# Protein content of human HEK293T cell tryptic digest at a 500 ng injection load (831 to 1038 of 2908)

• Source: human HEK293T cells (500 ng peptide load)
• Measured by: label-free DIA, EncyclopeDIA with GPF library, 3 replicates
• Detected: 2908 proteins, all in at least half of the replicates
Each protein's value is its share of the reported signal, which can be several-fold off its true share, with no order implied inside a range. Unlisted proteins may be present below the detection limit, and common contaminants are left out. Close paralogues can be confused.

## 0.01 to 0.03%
• ABCF1
• ABHD10
• ACACA
• ACAD11
• ACADVL
• ACTR2
• ADD1
• ADI1
• ADSS2
• ALDH1L2
• ALDH2
• AMOT
• AP1B1
• APEH
• ARCN1
• ARG2
• ARHGAP17
• ARHGEF2
• ARPC2
• ARPC4
• ATP13A1
• ATP5PF
• BAG2
• BARGIN/SH3BP1
• BIRC6
• BLMH
• BOP1
• CAMK2B/CAMK2G
• CCAR1
• CCAR2
• CCDC22
• CCDC51
• CDC34
• CDK2
• CDK9
• CLGN
• CMAS
• CNDP2
• CNN3
• COPE
• CORO1B
• CORO7
• CPSF1
• CPT2
• CYB5A
• CYP51A1
• CYRIB
• DCTPP1
• DDX27
• DDX54
• DIDO1
• DIMT1
• DNAAF5
• DNAJC2
• DPYSL4
• DUS3L
• DUT
• EFL1
• EHD1
• EIF2AK2
• EIF2B1
• EIF2S3
• EIF3D
• EIF3H
• EMC1
• ERCC6L
• EZR
• FAF2
• FIP1L1
• GAMT
• GFPT1
• GIPC1
• GNAS
• GOLGB1
• GORASP2
• GPT2
• GRWD1
• GSK3B
• GSTM2
• GSTM3
• GTF3C1
• GYS1
• HACL1
• HMBS
• HNRNPUL2
• HSD17B12
• HSPE1
• HTT
• IMPA1
• IRF2BP2
• JPT1
• KIAA1671
• KIF11
• L2HGDH
• LIMA1
• LIN28B
• MARK2
• MAT2A
• MKI67
• MRE11
• MRI1
• MRM3
• MRPL11
• MRPL38
• MRPS11
• MRTO4
• MTOR
• MTREX
• MYDGF
• MYO1C
• MYO6
• NAA15
• NAXE
• NCDN
• NDRG1
• NDRG2
• NIFK
• NLN
• NMD3
• NOL11
• NOMO3/NOMO2
• NOP58
• NUDT19
• NUP133
• NUP160
• NUP54
• OGT
• PAF1
• PAFAH1B3
• PBK
• PCBP2
• PDCD11
• PDHB
• PDIA5
• PFKP
• PHB2
• PHYHD1
• PKN1
• PLOD3
• PLRG1
• POGZ
• POLD2
• POLR3A
• POP1
• PPM1F
• PPP1R12A
• PPP4C
• PRP4K
• PSMC2
• PSMC6
• PSMD10
• PSME4
• PTPN11
• PYCR3
• RAB33B
• RAD50
• RBM17
• RFC2
• RPL6
• RPRD1A
• RPRD2
• RPS3A
• SAE1
• SAFB
• SART3
• SCYL1
• SDE2
• SDHA
• SH3BGRL
• SLC25A5
• SMAP2
• SMARCA1
• SMARCC1
• SMCHD1
• SMNDC1
• SNRNP40
• SNRPC
• SNX6
• SPEN
• SRI
• SRRM1
• SUCLA2
• SUPV3L1
• SURF6
• TACO1
• TAF15
• TBC1D9B
• TERF2IP
• TFB1M
• TIGAR
• TMEM165
• TNKS1BP1
• TP53BP1
• TRIM24
• TXLNA
• UBA6
• UCHL3
• UHRF1
• USP14
• VAPB
• WBP11
• WDR12
• WDR3
• XPO7
• YTHDF3
• ZC3HC1
• ZNF503
• ZNF598